Trafficking protein particle complex subunit 6A (Trappc6a), Mus musculus

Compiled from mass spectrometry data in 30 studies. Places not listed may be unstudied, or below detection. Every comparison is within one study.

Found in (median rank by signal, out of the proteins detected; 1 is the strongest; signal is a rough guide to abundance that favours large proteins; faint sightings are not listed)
neural progenitor cells  no. 2600 of 6300 (1 study)
pancreatic cancer cells  no. 2900 of 7100 (1 study)
subcutaneous adipose tissue  no. 4200 of 8700 (1 study)
visceral adipose tissue  no. 4500 of 8700 (1 study)
brown adipose tissue  no. 4300 of 7900 (1 study)
mast cells  no. 4300 of 6600 (1 study)
cytotoxic T cells  no. 4400 of 6600 (1 study)
peritoneal macrophages  no. 4600 of 6800 (1 study)
CD4+ T cells  no. 4600 of 7000 (2 studies, 4100 to 5200)
small intestine  no. 4600 of 6900 (1 study)
MIN6 cells  no. 5300 of 8300 (1 study)
T cells  no. 5000 of 7400 (1 study)
spinal cord macrophages  no. 5400 of 8400 (1 study)
large intestine  no. 5100 of 7300 (1 study)
CD8+ T cells  no. 5200 of 7500 (2 studies, 4900 to 5500)
colon  no. 5800 of 9400 (2 studies, 5600 to 6000)
B cells  no. 5200 of 7500 (1 study)
embryonic fibroblasts  no. 5800 of 9000 (1 study)
IMG microglial cells  no. 5600 of 8100 (1 study)

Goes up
primary B cells from mouse lymph nodes | activated vs naive | quantified only in Activated control (n=3)
splenic CD23+ B cells from mice, purified and stimulated in vitro | TLR9 ligand added vs none, in wild-type B cells stimulated with anti-IgM and anti-CD40 | 1.4x (n=4)
splenic CD23+ B cells from mice, purified and stimulated in vitro | TLR9 ligand added vs none, in Rock1 knockout B cells stimulated with anti-IgM and anti-CD40 | 1.3x (n=4)
B cells purified from lymph nodes of adult C57BL/6 mice | anti-IgM + anti-CD40 (40 h) vs naive | quantified only in IgM + CD40 (n=3)
B cells purified from lymph nodes of adult C57BL/6 mice | anti-IgM + anti-CD40 + IL-4 (40 h) vs naive | quantified only in IgM + CD40 + IL-4 (n=3)
B cells purified from lymph nodes of adult C57BL/6 mice | anti-IgM + IL-4 (40 h) vs naive | quantified only in IgM + IL-4 (n=3)
mouse C3H10T1/2 cells | Acly shRNA knockdown vs control | 1.7x (n=3)
mouse RAW264.7 macrophage cell line | IL-4 (48 h) vs untreated | 2.5x (n=3, technical repeats)
subcutaneous white adipose tissue of male C57BL/6J mice | cold (5 °C) vs thermoneutral (30 °C), 3 weeks | quantified only in sWAT cold (n=5)

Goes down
in vitro activated cytotoxic T lymphocytes from mouse, maintained in IL-2 | cycloheximide vs none, during 4.5 h anti-CD3 restimulation, Usp30 knockout | 1.6x (n=4)
mouse EPP2 pancreatic cancer cells with doxycycline-induced Cas9 | Ctu1 knockout vs control, both with 50 nM rapamycin | 1.8x (n=5)
mouse EPP2 pancreatic cancer cells with doxycycline-induced Cas9 | Elp3 knockout vs control, both with 50 nM rapamycin | 2.4x (n=5)
immortalized adult-derived mouse microglial (IMG) cells | LPS (24 h) vs untreated, in wild type cells | 1.5x (n=3)
cultured primary mouse mast cells | IgE and IL-4 vs untreated | 2.2x (n=4)
allograft tumors of mouse melanoma cells grown in C57BL/6 mice | Ndufs4 knockout vs non-targeting control | 2x (n=4)
spleen of C57BL/6J mice | 4 weeks vs 1 week of age | 1.6x (n=10)

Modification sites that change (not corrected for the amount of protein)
S159 phosphorylation (Q78XR0): Erk1-knockout, Erk2-null mouse embryonic stem cells expressing analogue-sensitive Erk2 Q103A and inducible cRAF-ErT2 | 4OHT induction of cRAF-ErT2 (2 h) vs non-induced, both with DMSO | 5.7x higher (n=3)
S159 phosphorylation (Q78XR0): Erk1-knockout, Erk2-null mouse embryonic stem cells expressing analogue-sensitive Erk2 Q103A and inducible cRAF-ErT2 | 1-NM-PP1 vs DMSO pretreatment, both with 4OHT induction | 4.7x lower (n=3)
S33 phosphorylation (Q78XR0): mouse 3T3-L1 adipocytes differentiated in culture | TNF vs untreated, both unstimulated | 2.1x higher (n=4)